CHLRE_14g626350v5 – Uncharacterized protein in Chlamydomonas reinhardtii

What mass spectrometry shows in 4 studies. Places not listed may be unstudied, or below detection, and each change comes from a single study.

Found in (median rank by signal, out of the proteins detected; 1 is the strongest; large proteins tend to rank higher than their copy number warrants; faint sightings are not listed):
  cultured cells [no. 4200 of 9200 (2 studies, 3700 to 4600)]

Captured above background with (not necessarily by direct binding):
  anti-HA pull-downs from Chlamydomonas reinhardtii cells | HA-tagged uL5 pull-down (chloramphenicol) vs untagged control pull-down | quantified only in uL5 chloramphenicol (n=3)
  anti-HA pull-downs of plastid ribosomes (uL5c-HA) from Chlamydomonas reinhardtii CC-1690 cells vs anti-HA pull-downs from Chlamydomonas reinhardtii CC-1690 cells without HA-tagged protein | uL5c-HA pull-down vs untagged control, both at 25 °C | quantified only in L5-HA 25C (n=3)